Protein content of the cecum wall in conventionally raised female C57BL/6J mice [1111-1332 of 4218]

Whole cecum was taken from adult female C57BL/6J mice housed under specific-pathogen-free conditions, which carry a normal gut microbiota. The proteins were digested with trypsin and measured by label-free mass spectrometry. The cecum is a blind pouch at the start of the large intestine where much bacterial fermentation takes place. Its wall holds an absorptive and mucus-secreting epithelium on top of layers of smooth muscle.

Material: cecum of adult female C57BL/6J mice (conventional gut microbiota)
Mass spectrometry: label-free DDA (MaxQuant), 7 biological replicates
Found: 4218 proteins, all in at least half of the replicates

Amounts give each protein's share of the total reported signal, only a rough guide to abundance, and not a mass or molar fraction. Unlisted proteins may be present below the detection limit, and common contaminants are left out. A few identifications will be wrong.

Atl3 (Atlastin-3): 93 ppm; Atp5mk (ATP synthase F(0) complex subunit k, mitochondrial): 93 ppm; Defa29 (Alpha-defensin 29): 92 ppm; Pafah1b2 (Platelet-activating factor acetylhydrolase IB subunit alpha2): 92 ppm; Ufm1 (Ubiquitin-fold modifier 1): 92 ppm; Snrpb/Snrpn (Small nuclear ribonucleoprotein-associated protein B): 92 ppm; Dhrs11 (Dehydrogenase/reductase SDR family member 11): 92 ppm; Ddx17 (Probable ATP-dependent RNA helicase DDX17): 92 ppm; Gpx3 (Glutathione peroxidase 3): 92 ppm; Copz1 (Coatomer subunit zeta-1): 92 ppm; Lrp1 (Prolow-density lipoprotein receptor-related protein 1): 92 ppm; Wfs1 (Wolframin): 92 ppm; Bcat2 (Branched-chain-amino-acid aminotransferase, mitochondrial): 92 ppm; Hint2 (Adenosine 5'-monophosphoramidase HINT2): 92 ppm; Cdc37 (Hsp90 co-chaperone Cdc37): 91 ppm; Ndufs5 (NADH dehydrogenase [ubiquinone] iron-sulfur protein 5): 91 ppm; Pxn (Paxillin): 91 ppm; Nap1l4 (Nucleosome assembly protein 1-like 4): 91 ppm; Acad9 (Complex I assembly factor ACAD9, mitochondrial): 91 ppm; Nipsnap1 (Protein NipSnap homolog 1): 91 ppm; Aldh7a1 (Alpha-aminoadipic semialdehyde dehydrogenase): 90 ppm; Crk (Adapter molecule crk): 90 ppm; Ctss (Cathepsin S): 90 ppm; Bphl (Serine hydrolase BPHL): 90 ppm; Icam1 (Intercellular adhesion molecule 1): 90 ppm, detected in 5 of 7; Tpr (Nucleoprotein TPR): 89 ppm; Galnt7 (N-acetylgalactosaminyltransferase 7): 89 ppm; Gng12 (Guanine nucleotide-binding protein G(I)/G(S)/G(O) subunit gamma-12): 89 ppm; Vapb (Vesicle-associated membrane protein-associated protein B): 89 ppm.
Itga6 (Integrin alpha-6): 89 ppm; Ewsr1 (RNA-binding protein EWS): 89 ppm; Chgb (Secretogranin-1): 89 ppm; Itga1 (Integrin alpha-1): 89 ppm; Cnn3 (Calponin-3): 89 ppm; Thrap3 (Thyroid hormone receptor-associated protein 3): 89 ppm; Yars1 (Tyrosine--tRNA ligase, cytoplasmic): 89 ppm; F13a1 (Coagulation factor XIII A chain): 88 ppm; Strap (Serine-threonine kinase receptor-associated protein): 88 ppm; Lama2 (Laminin subunit alpha-2): 88 ppm; Casp3 (Caspase-3): 88 ppm; Vps29 (Vacuolar protein sorting-associated protein 29): 88 ppm; Cda (Cytidine deaminase): 88 ppm; Uqcr10 (Cytochrome b-c1 complex subunit 9): 88 ppm; Eif3g (Eukaryotic translation initiation factor 3 subunit G): 88 ppm; Napa (Alpha-soluble NSF attachment protein): 88 ppm; Ap2m1 (AP-2 complex subunit mu): 88 ppm; Dsc2 (Desmocollin-2): 87 ppm; Mmut (Methylmalonyl-CoA mutase, mitochondrial): 87 ppm; Rhog (Rho-related GTP-binding protein RhoG): 87 ppm; Gnpnat1 (Glucosamine 6-phosphate N-acetyltransferase): 87 ppm; Arrb1 (Beta-arrestin-1): 87 ppm; Grhpr (Glyoxylate reductase/hydroxypyruvate reductase): 87 ppm; S100a4 (Protein S100-A4): 86 ppm; Prkar1a (cAMP-dependent protein kinase type I-alpha regulatory subunit): 86 ppm; Eif3d (Eukaryotic translation initiation factor 3 subunit D): 86 ppm; Arfgap3 (ADP-ribosylation factor GTPase-activating protein 3): 86 ppm; Lman1 (Protein ERGIC-53): 86 ppm; U2af1/U2af1l4 (Splicing factor U2AF 35 kDa subunit): 86 ppm.
Ndufa12 (NADH dehydrogenase [ubiquinone] 1 alpha subcomplex subunit 12): 86 ppm; Xdh (Xanthine dehydrogenase/oxidase): 86 ppm; Susd2 (Sushi domain-containing protein 2): 86 ppm; Hmgn2 (Non-histone chromosomal protein HMG-17): 86 ppm; Tubb6 (Tubulin beta-6 chain): 85 ppm; Psmb2 (Proteasome subunit beta type-2): 85 ppm; Cbs (Cystathionine beta-synthase): 85 ppm; Grpel1 (GrpE protein homolog 1, mitochondrial): 85 ppm; Hnrnpll (Heterogeneous nuclear ribonucleoprotein L-like): 85 ppm; Hagh (Hydroxyacylglutathione hydrolase, mitochondrial): 85 ppm; Prps1 (Ribose-phosphate pyrophosphokinase 1): 85 ppm; Rab5c (Ras-related protein Rab-5C): 85 ppm; Lars1 (Leucine--tRNA ligase, cytoplasmic): 85 ppm; Hdac1 (Histone deacetylase 1): 84 ppm; Ctsa (Lysosomal protective protein): 84 ppm; Stard5 (StAR-related lipid transfer protein 5): 84 ppm; Tpp1 (Tripeptidyl-peptidase 1): 84 ppm; Msra (Mitochondrial peptide methionine sulfoxide reductase): 83 ppm; Rps6ka3 (Ribosomal protein S6 kinase alpha-3): 83 ppm; Psmd6 (26S proteasome non-ATPase regulatory subunit 6): 83 ppm; Aprt (Adenine phosphoribosyltransferase): 83 ppm; Erp29 (Endoplasmic reticulum resident protein 29): 83 ppm; Ptgs1 (Prostaglandin G/H synthase 1): 83 ppm; Btf3 (Transcription factor BTF3): 83 ppm; Arpc5 (Actin-related protein 2/3 complex subunit 5): 83 ppm; Ddx6 (Probable ATP-dependent RNA helicase DDX6): 83 ppm; Csde1 (Cold shock domain-containing protein E1): 82 ppm; Rps21 (Small ribosomal subunit protein eS21): 82 ppm; Pon3 (Serum paraoxonase/lactonase 3): 82 ppm.
Ndufa7 (NADH dehydrogenase [ubiquinone] 1 alpha subcomplex subunit 7): 82 ppm; Rbbp9 (Serine hydrolase RBBP9): 82 ppm; Api5 (Apoptosis inhibitor 5): 82 ppm; Npc2 (NPC intracellular cholesterol transporter 2): 82 ppm; Mgll (Monoglyceride lipase): 82 ppm; Nampt (Nicotinamide phosphoribosyltransferase): 82 ppm; Fabp5 (Fatty acid-binding protein 5): 81 ppm; Abracl (Costars family protein ABRACL): 81 ppm; Lims1 (LIM and senescent cell antigen-like-containing domain protein 1): 81 ppm; Gls (Glutaminase kidney isoform, mitochondrial): 81 ppm; Glul (Glutamine synthetase): 81 ppm; Mrpl12 (Large ribosomal subunit protein bL12m): 81 ppm; Ank3 (Ankyrin-3): 81 ppm; Acat2 (Acetyl-CoA acetyltransferase, cytosolic): 80 ppm; Dnaja1 (DnaJ homolog subfamily A member 1): 80 ppm; Raly (RNA-binding protein Raly): 80 ppm; Nop56 (Nucleolar protein 56): 80 ppm; Gstm5 (Glutathione S-transferase Mu 5): 80 ppm; Sugt1 (Protein SGT1 homolog): 80 ppm; Fau (Ubiquitin-like FUBI-ribosomal protein eS30 fusion protein): 79 ppm; Cyfip1 (Cytoplasmic FMR1-interacting protein 1): 79 ppm; Pklr (Pyruvate kinase PKLR): 79 ppm; Cnpy2 (Protein canopy homolog 2): 79 ppm; Pgm3 (Phosphoacetylglucosamine mutase): 79 ppm; Snu13 (NHP2-like protein 1): 79 ppm; Chchd2 (Coiled-coil-helix-coiled-coil-helix domain-containing protein 2): 79 ppm; Psmd4 (26S proteasome non-ATPase regulatory subunit 4): 79 ppm; Hcfc1 (Host cell factor 1): 79 ppm; Acss2 (Acetyl-coenzyme A synthetase, cytoplasmic): 78 ppm.
Naaladl1 (Aminopeptidase NAALADL1): 78 ppm; Srrt (Serrate RNA effector molecule homolog): 78 ppm; Mlec (Malectin): 78 ppm; Ppp1ca (Serine/threonine-protein phosphatase PP1-alpha catalytic subunit): 78 ppm; Khdrbs1 (KH domain-containing, RNA-binding, signal transduction-associated protein 1): 77 ppm; Csnk2a1 (Casein kinase II subunit alpha): 77 ppm; Bub3 (Mitotic checkpoint protein BUB3): 77 ppm; Ccar2 (Cell cycle and apoptosis regulator protein 2): 77 ppm; Plcd1 (1-phosphatidylinositol 4,5-bisphosphate phosphodiesterase delta-1): 77 ppm; Eif3e (Eukaryotic translation initiation factor 3 subunit E): 77 ppm; Aadac (Arylacetamide deacetylase): 77 ppm; Arf5 (ADP-ribosylation factor 5): 77 ppm; Tkfc (Triokinase/FMN cyclase): 77 ppm; Glg1 (Golgi apparatus protein 1): 77 ppm; Itpa (Inosine triphosphate pyrophosphatase): 77 ppm; Cse1l (Exportin-2): 76 ppm; Ndufa2 (NADH dehydrogenase [ubiquinone] 1 alpha subcomplex subunit 2): 76 ppm; Fis1 (Mitochondrial fission 1 protein): 76 ppm; Basp1 (Brain acid soluble protein 1): 76 ppm; Ckap4 (Cytoskeleton-associated protein 4): 76 ppm; Ubap2l (Ubiquitin-associated protein 2-like): 76 ppm; Ndufb7 (NADH dehydrogenase [ubiquinone] 1 beta subcomplex subunit 7): 76 ppm; Samm50 (Sorting and assembly machinery component 50 homolog): 76 ppm; Heph (Hephaestin): 76 ppm; Ephx2 (Bifunctional epoxide hydrolase 2): 76 ppm; Bcap31 (B-cell receptor-associated protein 31): 76 ppm; Llgl2 (LLGL scribble cell polarity complex component 2): 75 ppm; Mecp2 (Methyl-CpG-binding protein 2): 75 ppm; Chaf1a/Tceal8 (Chromatin assembly factor 1 subunit A): 75 ppm.
Add3 (Gamma-adducin): 75 ppm; Eml2 (Echinoderm microtubule-associated protein-like 2): 75 ppm; Ranbp2 (E3 SUMO-protein ligase RanBP2): 75 ppm; Mettl26 (Methyltransferase-like 26): 75 ppm; Ddah1 (N(G),N(G)-dimethylarginine dimethylaminohydrolase 1): 75 ppm; Kctd12 (BTB/POZ domain-containing protein KCTD12): 74 ppm; Tra2b (Transformer-2 protein homolog beta): 74 ppm; Psmd7 (26S proteasome non-ATPase regulatory subunit 7): 74 ppm; Mpi (Mannose-6-phosphate isomerase): 74 ppm; Stard10 (START domain-containing protein 10): 74 ppm; Clybl (Citramalyl-CoA lyase, mitochondrial): 74 ppm; Sec61b (Protein transport protein Sec61 subunit beta): 74 ppm; Ube2d3 (Ubiquitin-conjugating enzyme E2 D3): 73 ppm; Aimp2 (Aminoacyl tRNA synthase complex-interacting multifunctional protein 2): 73 ppm; Otc (Ornithine transcarbamylase, mitochondrial): 73 ppm; Sec22b (Vesicle-trafficking protein SEC22b): 73 ppm; Plin1 (Perilipin-1): 73 ppm; Eif2a (Eukaryotic translation initiation factor 2A): 73 ppm; Hibch (3-hydroxyisobutyryl-CoA hydrolase, mitochondrial): 73 ppm; Pitrm1 (Presequence protease, mitochondrial): 73 ppm; Ppp2r2a (Serine/threonine-protein phosphatase 2A 55 kDa regulatory subunit B alpha isoform): 72 ppm; Cops4 (COP9 signalosome complex subunit 4): 72 ppm; Anp32b (Acidic leucine-rich nuclear phosphoprotein 32 family member B): 72 ppm; Ndufb5 (NADH dehydrogenase [ubiquinone] 1 beta subcomplex subunit 5, mitochondrial): 72 ppm; Atp2a3 (Sarcoplasmic/endoplasmic reticulum calcium ATPase 3): 72 ppm; Opa1 (Dynamin-like GTPase OPA1, mitochondrial): 72 ppm; Gda (Guanine deaminase): 72 ppm; Rab6a/Rab6b (Ras-related protein Rab-6A): 72 ppm; Ddx21 (Nucleolar RNA helicase 2): 72 ppm.
Appl1 (DCC-interacting protein 13-alpha): 71 ppm; Gcn1 (Stalled ribosome sensor GCN1): 71 ppm; Ctrb1 (Chymotrypsinogen B): 71 ppm; Naxd (ATP-dependent (S)-NAD(P)H-hydrate dehydratase): 71 ppm; Cdv3 (Protein CDV3): 70 ppm; Smarcc2 (SWI/SNF complex subunit SMARCC2): 70 ppm; Fkbp2 (Peptidyl-prolyl cis-trans isomerase FKBP2): 70 ppm; Psmd12 (26S proteasome non-ATPase regulatory subunit 12): 70 ppm; Bag3 (BAG family molecular chaperone regulator 3): 70 ppm; Dync1li1 (Cytoplasmic dynein 1 light intermediate chain 1): 70 ppm; Nit1 (Deaminated glutathione amidase): 70 ppm; Phgdh (D-3-phosphoglycerate dehydrogenase): 70 ppm; Apex1 (DNA repair nuclease/redox regulator APEX1): 70 ppm; Mep1a (Meprin A subunit alpha): 70 ppm; Acsl3 (Fatty acid CoA ligase Acsl3): 69 ppm; Ptpa (Serine/threonine-protein phosphatase 2A activator): 69 ppm; Eif3f (Eukaryotic translation initiation factor 3 subunit F): 69 ppm; Etf1 (Eukaryotic peptide chain release factor subunit 1): 69 ppm; Blvra (Biliverdin reductase A): 69 ppm; Ruvbl1 (RuvB-like 1): 69 ppm; Ak1 (Adenylate kinase isoenzyme 1): 69 ppm; Sfxn1 (Sideroflexin-1): 69 ppm; Mavs (Mitochondrial antiviral-signaling protein): 68 ppm; Rcc2 (Protein RCC2): 68 ppm; Plxnb2 (Plexin-B2): 68 ppm; Mat2b (Methionine adenosyltransferase 2 subunit beta): 67 ppm; Sf3a3 (Splicing factor 3A subunit 3): 67 ppm; Luc7l2 (Putative RNA-binding protein Luc7-like 2): 67 ppm; Ap2a1 (AP-2 complex subunit alpha-1): 67 ppm.
Mfsd10 (Major facilitator superfamily domain-containing protein 10): 67 ppm, detected in 5 of 7; Rab10 (Ras-related protein Rab-10): 66 ppm; Farsb (Phenylalanine--tRNA ligase beta subunit): 66 ppm; Dusp3 (Dual specificity protein phosphatase 3): 66 ppm; Mfap4 (Microfibril-associated glycoprotein 4): 66 ppm; Erap1 (Endoplasmic reticulum aminopeptidase 1): 66 ppm; Calb2 (Calretinin): 66 ppm; Nsf (Vesicle-fusing ATPase): 66 ppm; Ugt2a3 (UDP-glucuronosyltransferase 2A3): 66 ppm; Dazap1 (DAZ-associated protein 1): 66 ppm; Hars1 (Histidine--tRNA ligase, cytoplasmic): 65 ppm; Gmppb (Mannose-1-phosphate guanylyltransferase catalytic subunit beta): 65 ppm; Enpep (Glutamyl aminopeptidase): 65 ppm; Kiaa1671 (Uncharacterized protein KIAA1671): 65 ppm; Mccc2 (Methylcrotonoyl-CoA carboxylase beta chain, mitochondrial): 65 ppm; Eif3h (Eukaryotic translation initiation factor 3 subunit H): 65 ppm; Adss2 (Adenylosuccinate synthetase isozyme 2): 65 ppm; Casp7 (Caspase-7): 65 ppm; Eif5 (Eukaryotic translation initiation factor 5): 65 ppm.